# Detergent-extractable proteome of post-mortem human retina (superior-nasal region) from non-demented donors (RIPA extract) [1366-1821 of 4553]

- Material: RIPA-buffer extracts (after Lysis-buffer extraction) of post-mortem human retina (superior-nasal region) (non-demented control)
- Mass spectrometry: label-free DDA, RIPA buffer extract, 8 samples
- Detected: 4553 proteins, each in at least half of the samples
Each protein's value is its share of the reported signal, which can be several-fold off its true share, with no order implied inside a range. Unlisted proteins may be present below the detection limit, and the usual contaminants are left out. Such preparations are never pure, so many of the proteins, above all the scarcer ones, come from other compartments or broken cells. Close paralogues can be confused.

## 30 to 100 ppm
Gene	Accession	Annotated in
AAK1	Q2M2I8	cell membrane and membrane
ABHD14B	Q96IU4	cytoplasm and nucleus
ABHD16A	O95870	membrane
ACADSB	P45954	mitochondrion
ACHE	P22303	synapse and secreted
ACTR1B	P42025	cytoplasm and cytoskeleton
ACYP2	P14621	
ADAR	P55265	cytoplasm and nucleus
ADD3	Q9UEY8	cytoplasm and cytoskeleton
ADK	P55263	nucleus and cytoplasm
ADPGK	Q9BRR6	secreted
AFDN	P55196	cell junction and adherens junction
AIMP1	Q12904	nucleus and cytoplasm
AK4	P27144	mitochondrion
ALDH16A1	Q8IZ83	
ANXA3	P12429	
AP1B1	Q10567	Golgi and cytoplasmic vesicle
AP2A2	O94973	cell membrane and membrane
AP3B2	Q13367	cytoplasmic vesicle and clathrin-coated vesicle membrane
APOC1	P02654	secreted
APOC3	P02656	secreted
ARF4	P18085	Golgi and membrane
ARFGAP1	Q8N6T3	cytoplasm and Golgi
ARHGAP1	Q07960	cytoplasm
ARPC1A	Q92747	cytoplasm and cytoskeleton
ARPC2	O15144	cytoplasm and cytoskeleton
ASRGL1	Q7L266	cytoplasm
ATOX1	O00244	
ATP13A1	Q9HD20	endoplasmic reticulum
ATP6AP2	O75787	endoplasmic reticulum and lysosome
ATXN2L	Q8WWM7	membrane and cytoplasm
B3GAT3	O94766	Golgi
B4GAT1	O43505	Golgi
BAG6	P46379	cytoplasm and cytosol
BAX	Q07812	mitochondrion and cytoplasm
BCAN	Q96GW7	secreted and extracellular space
BCAP29	Q9UHQ4	endoplasmic reticulum
BCAS1	O75363	cytoplasm
BCO2	Q9BYV7	mitochondrion
BPNT1	O95861	
BPNT2	Q9NX62	Golgi
BRI3BP	Q8WY22	mitochondrion
BUB3	O43684	nucleus and chromosome
CACNA1E	Q15878	membrane
CAMK2D	Q13557	cell membrane and sarcolemma
CAP2	P40123	cell membrane
CAPN2	P17655	cytoplasm and cell membrane
CAPN5	O15484	
CAPRIN1	Q14444	cytoplasm and cytoplasmic ribonucleoprotein granule
CASKIN1	Q8WXD9	cytoplasm
CAVIN4	Q5BKX8	cytoplasm and myofibril
CBX1	P83916	nucleus
CBX3	Q13185	nucleus
CCDC124	Q96CT7	cytoplasm and cytoskeleton
CCDC127	Q96BQ5	
CCDC51	Q96ER9	mitochondrion
CCS	O14618	cytoplasm
CDC5L	Q99459	nucleus and cytoplasm
CDIPT	O14735	endoplasmic reticulum and cell membrane
CDK2AP2	O75956	cytoplasm and nucleus
CELF2	O95319	nucleus and cytoplasm
CETN2	P41208	cytoplasm and cytoskeleton
CHDH	Q8NE62	mitochondrion
CHMP4B	Q9H444	cytoplasm and cytosol
CHMP5	Q9NZZ3	cytoplasm and cytosol
CHP1	Q99653	nucleus and cytoplasm
CKM	P06732	cytoplasm
CLASP2	O75122	cytoplasm and cytoskeleton
CLCN7	P51798	lysosome
CLEC3B	P05452	secreted
CLINT1	Q14677	cytoplasm and perinuclear region
CLIP1	P30622	cytoplasm and cytoskeleton
CLSTN1	O94985	postsynaptic cell membrane and endoplasmic reticulum
CMAS	Q8NFW8	nucleus
CMPK1	P30085	nucleus and cytoplasm
CNTN2	Q02246	cell membrane
COMTD1	Q86VU5	membrane
COPB2	P35606	cytoplasm and cytosol
COPS8	Q99627	cytoplasm and nucleus
CORO2B	Q9UQ03	cytoplasm and cytoskeleton
CPLX2	Q6PUV4	cytoplasm and cytosol
CPLX3	Q8WVH0	synapse and cell membrane
CPSF7	Q8N684	nucleus and cytoplasm
CPT1C	Q8TCG5	cell projection and dendrite
CRELD1	Q96HD1	membrane
CRK	P46108	cytoplasm and cell membrane
CRYBA1	P05813	
CRYBA2	P53672	
CTBP1	Q13363	cytoplasm and nucleus
CTNND1	O60716	cell junction and adherens junction
CTPS2	Q9NRF8	
CTSH	P09668	lysosome
CUTA	O60888	
CWC15	Q9P013	nucleus
CYB5R2	Q6BCY4	
DAD1	P61803	endoplasmic reticulum
DAG1	Q14118	secreted and extracellular space
DCAF8	Q5TAQ9	nucleus and cytoplasm
DCTN1	Q14203	cytoplasm and cytoskeleton
DCTN4	Q9UJW0	cytoplasm and cytoskeleton
DDX5	P17844	nucleus and nucleolus
DECR1	Q16698	mitochondrion
DENR	O43583	cytoplasm
DFFA	O00273	cytoplasm
DHCR7	Q9UBM7	endoplasmic reticulum
DHODH	Q02127	mitochondrion
DKK3	Q9UBP4	secreted
DLG1	Q12959	cell membrane and basolateral cell membrane
DNAJB11	Q9UBS4	endoplasmic reticulum
DNAJB2	P25686	cytoplasm and nucleus
DNAJC6	O75061	cytoplasmic vesicle and clathrin-coated vesicle
DNPH1	O43598	cytoplasm and nucleus
DPP10	Q8N608	cell membrane
DPP7	Q9UHL4	lysosome and cytoplasmic vesicle
DPP9	Q86TI2	cytoplasm and cytosol
DPY30	Q9C005	nucleus and Golgi
DTNA	Q9Y4J8	cytoplasm and synapse
DYNC1I2	Q13409	cytoplasm and cytoskeleton
DYNC1LI1	Q9Y6G9	cytoplasm and chromosome
DYNLL1	P63167	cytoplasm and cytoskeleton
DYNLRB1	Q9NP97	cytoplasm and cytoskeleton
EIF3A	Q14152	cytoplasm
EIF3B	P55884	cytoplasm and stress granule
EIF3I	Q13347	cytoplasm
EIF4A2	Q14240	
EIF5	P55010	cytoplasm
ELOB	Q15370	nucleus
ELOC	Q15369	nucleus
EMC7	Q9NPA0	endoplasmic reticulum
EMC8	O43402	endoplasmic reticulum
EMILIN1	Q9Y6C2	secreted and extracellular space
ERLEC1	Q96DZ1	endoplasmic reticulum
ERMN	Q8TAM6	cytoplasm and cytoskeleton
ERO1A	Q96HE7	endoplasmic reticulum and Golgi
F2	P00734	secreted and extracellular space
FAM177A1	Q8N128	
FAM98B	Q52LJ0	nucleus and cytoplasm
FARSA	Q9Y285	cytoplasm
FBXO22	Q8NEZ5	cytoplasm and nucleus
FCGBP	Q9Y6R7	secreted
FCSK	Q8N0W3	
FECH	P22830	mitochondrion
FGB	P02675	secreted
FKBP2	P26885	endoplasmic reticulum
FKBP5	Q13451	cytoplasm and nucleus
FN3KRP	Q9HA64	
FOLH1	Q04609	cell membrane and cytoplasm
FTH1	P02794	cytoplasm and lysosome
G3BP2	Q9UN86	cytoplasm and stress granule
GABARAPL2	P60520	cytoplasmic vesicle and autophagosome
GAD2	Q05329	cytoplasm and cytosol
GALM	Q96C23	cytoplasm
GBA2	Q9HCG7	endoplasmic reticulum and Golgi
GCLC	P48506	
GGT5	P36269	membrane
GLB1	P16278	lysosome and cytoplasm
GLRX3	O76003	cytoplasm and cytosol
GLS	O94925	mitochondrion and cytoplasm
GLTP	Q9NZD2	cytoplasm
GMPR2	Q9P2T1	
GNA11	P29992	cell membrane and cytoplasm
GNA13	Q14344	cell membrane and melanosome
GNAI3	P08754	cytoplasm and cell membrane
GNAQ	P50148	cell membrane and Golgi
GNGT2	O14610	cell membrane
GORASP2	Q9H8Y8	Golgi and endoplasmic reticulum
GRIPAP1	Q4V328	early endosome membrane and recycling endosome membrane
GRK1	Q15835	membrane and cell projection
GRPEL1	Q9HAV7	mitochondrion
GUCA1A	P43080	membrane and photoreceptor inner segment
GYG1	P46976	cytoplasm and nucleus
H1-10	Q92522	nucleus and chromosome
H3-3A	P84243	nucleus and chromosome
HABP2	Q14520	secreted
HABP4	Q5JVS0	nucleus and cytoplasm
HADH	Q16836	mitochondrion
HCFC1	P51610	cytoplasm and nucleus
HCN1	O60741	cell membrane
HDDC3	Q8N4P3	
HDGFL3	Q9Y3E1	nucleus
HEBP1	Q9NRV9	cytoplasm
HLA-A	P04439	cell membrane and endoplasmic reticulum
HNRNPA0	Q13151	nucleus
HNRNPH2	P55795	nucleus and nucleoplasm
HNRNPLL	Q8WVV9	
HPCA	P84074	cytoplasm and cytosol
HPCAL4	Q9UM19	
HSDL1	Q3SXM5	mitochondrion
HSDL2	Q6YN16	peroxisome and mitochondrion
IDE	P14735	cytoplasm and cytosol
IDH3B	O43837	mitochondrion
IGHG3	P01860	secreted and cell membrane
IGLL5	B9A064	secreted
IGLON5	A6NGN9	secreted
IGSF21	Q96ID5	postsynaptic cell membrane
IMPDH1	P20839	cytoplasm and nucleus
INPP5A	Q14642	cell membrane and cell projection
INPP5J	Q15735	cytoplasm
ISCU	Q9H1K1	mitochondrion and cytoplasm
ISOC1	Q96CN7	
IST1	P53990	cytoplasmic vesicle and cytoplasm
ITGB2	P05107	cell membrane and membrane raft
ITGB4	P16144	cell membrane and cell junction
ITGB5	P18084	cell membrane
ITSN1	Q15811	endomembrane system and synapse
JCHAIN	P01591	secreted
JUP	P14923	cell junction and adherens junction
KARS1	Q15046	cytoplasm and cytosol
KGD4	P82909	mitochondrion
KLC1	Q07866	cell projection and growth cone
KNG1	P01042	secreted and extracellular space
LAMP2	P13473	lysosome and endosome membrane
LAMTOR1	Q6IAA8	lysosome and late endosome membrane
LMAN2L	Q9H0V9	endoplasmic reticulum and Golgi
LONP1	P36776	mitochondrion
LPCAT1	Q8NF37	endoplasmic reticulum and Golgi
LSM4	Q9Y4Z0	nucleus
LSM8	O95777	nucleus
LYPLAL1	Q5VWZ2	cytoplasm and cytosol
LYZ	P61626	secreted
LZIC	Q8WZA0	
LZTS1	Q9Y250	cytoplasm and cell membrane
MAGOH	P61326	nucleus and cytoplasm
MAP1LC3B	Q9GZQ8	cytoplasmic vesicle and autophagosome membrane
MAPRE2	Q15555	cytoplasm and cytoskeleton
MBOAT7	Q96N66	endoplasmic reticulum
MICOS10	Q5TGZ0	mitochondrion
MOCS2	O96007	cytoplasm and cytosol
MPC2	O95563	mitochondrion
MPZ	P25189	cell membrane and myelin membrane
MSI1	O43347	cytoplasm and nucleus
MT-ATP6	P00846	mitochondrion
MT-ATP8	P03928	mitochondrion
MT-ND1	P03886	mitochondrion
MT-ND5	P03915	mitochondrion
MTAP	Q13126	cytoplasm and nucleus
MTHFD1	P11586	cytoplasm
MVP	Q14764	cytoplasm and nucleus
MYCBP	Q99417	cytoplasm and nucleus
MYDGF	Q969H8	secreted and endoplasmic reticulum
MYEF2	Q9P2K5	nucleus
MYH11	P35749	melanosome
NAPRT	Q6XQN6	cytoplasm and cytosol
NARS1	O43776	cytoplasm
NCALD	P61601	
NDRG4	Q9ULP0	cytoplasm and cytosol
NDUFAF3	Q9BU61	nucleus and mitochondrion
NDUFV3	P56181	mitochondrion
NECTIN1	Q15223	cell membrane and cell junction
NEFH	P12036	cytoplasm and cytoskeleton
NEXN	Q0ZGT2	cytoplasm and cytoskeleton
NPC2	P61916	secreted and endoplasmic reticulum
NQO1	P15559	cytoplasm and cytosol
NQO2	P16083	cytoplasm
NRXN3	Q9Y4C0	presynaptic cell membrane
NSDHL	Q15738	endoplasmic reticulum and lipid droplet
NUDT21	O43809	nucleus and cytoplasm
NUDT5	Q9UKK9	nucleus
OLA1	Q9NTK5	cytoplasm and nucleus
OLFM1	Q99784	secreted and synapse
OPA3	Q9H6K4	mitochondrion
OS9	Q13438	endoplasmic reticulum
OTUB1	Q96FW1	cytoplasm
OXR1	Q8N573	mitochondrion
PA2G4	Q9UQ80	cytoplasm and nucleus
PABPC4	Q13310	cytoplasm
PABPN1	Q86U42	nucleus and cytoplasm
PACSIN2	Q9UNF0	cytoplasm and cytoskeleton
PAICS	P22234	
PCBP2	Q15366	nucleus and cytoplasm
PCCA	P05165	mitochondrion
PCK2	Q16822	mitochondrion
PCNA	P12004	nucleus
PCP4	P48539	
PDAP1	Q13442	
PDCD4	Q53EL6	nucleus and cytoplasm
PDCD5	O14737	
PDE6B	P35913	membrane and cell projection
PDE6D	O43924	cytoplasm and cytosol
PDE6G	P18545	
PDHX	O00330	mitochondrion
PDXP	Q96GD0	cytoplasm and cytosol
PEX19	P40855	cytoplasm and peroxisome
PFAS	O15067	cytoplasm
PFDN4	Q9NQP4	nucleus and cytoplasm
PFDN6	O15212	
PFKFB2	O60825	
PFN2	P35080	cytoplasm and cytoskeleton
PGAM5	Q96HS1	mitochondrion
PGM5	Q15124	cell junction and adherens junction
PHPT1	Q9NRX4	cytoplasm
PI4KA	P42356	cytoplasm and cell membrane
PIGK	Q92643	endoplasmic reticulum
PLEKHO2	Q8TD55	
PLG	P00747	secreted
PLP1	P60201	cell membrane and myelin membrane
PLPP3	O14495	cell membrane and basolateral cell membrane
PLS3	P13797	cytoplasm
PLXNA4	Q9HCM2	cell membrane
PM20D2	Q8IYS1	
PPIL1	Q9Y3C6	nucleus
PPM1A	P35813	nucleus and cytoplasm
PPM1B	O75688	cytoplasm and cytosol
PPP1R12A	O14974	cytoplasm and cytoskeleton
PPP2R5C	Q13362	nucleus and chromosome
PPP3CB	P16298	cytoplasm
PRAF2	O60831	endosome membrane
PRCP	P42785	lysosome
PREB	Q9HCU5	endoplasmic reticulum and nucleus
PRKAR1A	P10644	cell membrane
PRKAR2B	P31323	cytoplasm and cell membrane
PRKCA	P17252	cytoplasm and cell membrane
PRKRA	O75569	cytoplasm and perinuclear region
PRNP	P04156	cell membrane and Golgi
PRPF19	Q9UMS4	nucleus and nucleoplasm
PSMC1	P62191	cytoplasm and nucleus
PSMC4	P43686	cytoplasm and nucleus
PSMD13	Q9UNM6	
PSMD14	O00487	
PSMD4	P55036	
PSMD9	O00233	
PTER	Q96BW5	cytoplasm and cytosol
PTGES3	Q15185	cytoplasm
PTK2B	Q14289	cytoplasm and perinuclear region
PTPN11	Q06124	cytoplasm and nucleus
QKI	Q96PU8	nucleus and cytoplasm
RAB21	Q9UL25	endoplasmic reticulum and Golgi
RAB2A	P61019	endoplasmic reticulum and melanosome
RAB4B	P61018	cell membrane and early endosome membrane
RAB5A	P20339	cell membrane and early endosome membrane
RAB9A	P51151	cell membrane and endoplasmic reticulum
RABEP1	Q15276	cytoplasm and early endosome
RAD23A	P54725	nucleus
RANBP1	P43487	
RAP1B	P61224	cell membrane and cytoplasm
RARS1	P54136	cytoplasm and cytosol
RBM12	Q9NTZ6	nucleus
REEP2	Q9BRK0	membrane
RHOA	P61586	cell membrane and cytoplasm
RNF170	Q96K19	endoplasmic reticulum
RPA2	P15927	nucleus and pml body
RPL10	P27635	cytoplasm
RPL18	Q07020	cytoplasm and cytosol
RPL26	P61254	cytoplasm
RPL4	P36578	cytoplasm
RPL5	P46777	cytoplasm and nucleus
RPL7A	P62424	cytoplasm
RPS10	P46783	cytoplasm and nucleus
RPS11	P62280	cytoplasm and nucleus
RPS18	P62269	cytoplasm
RPS20	P60866	cytoplasm
RPS21	P63220	cytoplasm and cytosol
RPS28	P62857	cytoplasm and cytosol
RUFY3	Q7L099	cytoplasm and endomembrane system
S100A4	P26447	secreted and nucleus
S100A8	P05109	secreted and cytoplasm
SARDH	Q9UL12	mitochondrion
SARNP	P82979	nucleus
SARS1	P49591	cytoplasm and nucleus
SARS2	Q9NP81	mitochondrion
SAT2	Q96F10	cytoplasm
SBDS	Q9Y3A5	cytoplasm and nucleus
SCAMP3	O14828	membrane
SCG5	P05408	secreted
SCLY	Q96I15	cytoplasm and cytosol
SEC31A	O94979	cytoplasm and cytoplasmic vesicle
SEPTIN3	Q9UH03	cytoplasm and cytoskeleton
SEPTIN4	O43236	cytoplasm and cell projection
SEPTIN5	Q99719	cytoplasm and cytoskeleton
SERPINB9	P50453	cytoplasm
SERPING1	P05155	secreted
SERPINH1	P50454	endoplasmic reticulum
SGTB	Q96EQ0	
SH3BGRL3	Q9H299	cytoplasm and cytosol
SHPK	Q9UHJ6	cytoplasm
SLC15A2	Q16348	apical cell membrane and cytoplasmic vesicle
SLC16A3	O15427	cell membrane and basolateral cell membrane
SLC1A2	P43004	cell membrane
SLC1A4	P43007	membrane and melanosome
SLC24A1	O60721	cell membrane
SLC25A25	Q6KCM7	mitochondrion
SLC25A6	P12236	mitochondrion and membrane
SLC30A9	Q6PML9	mitochondrion and nucleus
SLC38A3	Q99624	cell membrane and basolateral cell membrane
SLC39A12	Q504Y0	membrane
SLC6A1	P30531	cell membrane and presynapse
SLC6A13	Q9NSD5	cell membrane and basolateral cell membrane
SLC6A20	Q9NP91	apical cell membrane
SLC6A8	P48029	cell membrane and apical cell membrane
SLC6A9	P48067	cell membrane
SLC7A5	Q01650	apical cell membrane and cell membrane
SLC7A8	Q9UHI5	cell membrane and basolateral cell membrane
SLC8A1	P32418	cell membrane
SMIM13	P0DJ93	membrane
SNRPB	P14678	cytoplasm and cytosol
SNRPD3	P62318	cytoplasm and cytosol
SNU13	P55769	nucleus and nucleolus
SNX1	Q13596	endosome membrane and Golgi
SNX2	O60749	early endosome membrane and cell projection
SNX5	Q9Y5X3	endosome and early endosome
SPECC1	Q5M775	nucleus and membrane
SRP14	P37108	cytoplasm
SRSF6	Q13247	nucleus
SSR1	P43307	endoplasmic reticulum
STMN3	Q9NZ72	Golgi and cell projection
STX4	Q12846	cell membrane and cell projection
STX8	Q9UNK0	membrane
SUCLA2	Q9P2R7	mitochondrion
SUGP2	Q8IX01	nucleus
SUMO2	P61956	nucleus and pml body
TARS1	P26639	cytoplasm
TBC1D24	Q9ULP9	cell membrane and cytoplasm
TCEA1	P23193	nucleus
TCERG1	O14776	nucleus
TCOF1	Q13428	nucleus and nucleolus
TERF2IP	Q9NYB0	nucleus and cytoplasm
THEM6	Q8WUY1	secreted
TIMM9	Q9Y5J7	mitochondrion
TJP1	Q07157	cell membrane and cell junction
TMCC2	O75069	endoplasmic reticulum
TMEM11	P17152	mitochondrion
TMEM245	Q9H330	membrane
TNC	P24821	secreted and extracellular space
TOR1AIP1	Q5JTV8	nucleus
TPM1	P09493	cytoplasm and cytoskeleton
TPPP3	Q9BW30	cytoplasm and cytoskeleton
TPT1	P13693	cytoplasm
TRAPPC3	O43617	Golgi and endoplasmic reticulum
TST	Q16762	mitochondrion
TTYH1	Q9H313	cell membrane
TUBB2A	Q13885	cytoplasm and cytoskeleton
TUBB2B	Q9BVA1	cytoplasm and cytoskeleton
TXNDC17	Q9BRA2	cytoplasm
TXNDC5	Q8NBS9	endoplasmic reticulum
UBE2V1	Q13404	nucleus
UBL4A	P11441	cytoplasm and cytosol
UBXN1	Q04323	cytoplasm
UGP2	Q16851	cytoplasm
UROD	P06132	cytoplasm and cytosol
USO1	O60763	cytoplasm and cytosol
USP10	Q14694	cytoplasm and nucleus
VAT1	Q99536	cytoplasm and mitochondrion
VCAN	P13611	secreted and extracellular space
VPS25	Q9BRG1	cytoplasm and endosome membrane
VPS4A	Q9UN37	late endosome membrane and midbody
VTI1B	Q9UEU0	early endosome membrane and late endosome membrane
WASF2	Q9Y6W5	cytoplasm and cytoskeleton
WDFY1	Q8IWB7	early endosome
WDR44	Q5JSH3	cytoplasm and cytosol
WDR47	O94967	cytoplasm and cytoskeleton
WDR77	Q9BQA1	nucleus and cytoplasm
WNK2	Q9Y3S1	cytoplasm and cell membrane
WWOX	Q9NZC7	cytoplasm and nucleus
YAP1	P46937	cytoplasm and nucleus
ZMPSTE24	O75844	endoplasmic reticulum and nucleus
ZYX	Q15942	cytoplasm and cytoskeleton